== Oryza sativa Os02g0135600 (Os02g0135600 protein) ==

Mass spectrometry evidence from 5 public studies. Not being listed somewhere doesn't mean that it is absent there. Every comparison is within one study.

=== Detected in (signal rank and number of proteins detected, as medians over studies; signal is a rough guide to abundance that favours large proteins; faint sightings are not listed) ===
- seed: no. 1500 of 6000 (1 study)
- leaf: no. 3200 of 7700 (4 studies, 2800 to 4500)
- seedling: no. 2800 of 4200 (1 study)

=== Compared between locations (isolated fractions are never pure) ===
- Oryza sativa | seed vs leaf | 2.2x higher (n=3)